## CD82 – Tetraspanin, Canis lupus [A0A8C0PB60]

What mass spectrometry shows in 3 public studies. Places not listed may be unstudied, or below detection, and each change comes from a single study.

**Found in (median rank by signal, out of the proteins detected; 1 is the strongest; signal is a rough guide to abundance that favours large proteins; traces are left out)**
• endothelial colony-forming cells; rank 2300 of 7200 (1 study)

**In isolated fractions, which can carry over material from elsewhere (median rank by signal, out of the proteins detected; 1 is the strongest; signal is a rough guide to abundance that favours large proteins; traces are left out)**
• dog uterine stromal cells, extracellular vesicles; rank 110 of 2200 (1 study)
• distal colon, mucus; rank 1000 of 3600 (1 study)